**CAP10A – Chlorophyll a-b binding protein CP24 10A, chloroplastic, Solanum lycopersicum**

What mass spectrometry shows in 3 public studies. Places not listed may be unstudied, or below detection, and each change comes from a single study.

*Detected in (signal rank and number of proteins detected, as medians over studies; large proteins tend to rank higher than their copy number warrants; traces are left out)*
- leaf: no. 290 of 2100 (1 study)
- stamen: no. 730 of 2100 (1 study)

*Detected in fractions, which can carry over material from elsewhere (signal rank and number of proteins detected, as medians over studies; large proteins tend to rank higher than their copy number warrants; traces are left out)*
- phloem exudate: no. 530 of 1900 (1 study)